== MSMEG_3507, Fructose-bisphosphate aldolase class 1, Mycolicibacterium smegmatis ==

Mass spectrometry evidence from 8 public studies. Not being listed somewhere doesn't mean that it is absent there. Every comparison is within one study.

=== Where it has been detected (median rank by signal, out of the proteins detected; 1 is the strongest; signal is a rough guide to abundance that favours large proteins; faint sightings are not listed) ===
cultured cells; no. 65 of 2800 (7 studies, 12 to 280)

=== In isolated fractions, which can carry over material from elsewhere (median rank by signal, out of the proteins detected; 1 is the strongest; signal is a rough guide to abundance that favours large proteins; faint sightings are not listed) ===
cultured cells, soluble fraction; no. 59 of 1600 (1 study)
cultured cells, ribosomes; no. 790 of 3100 (1 study)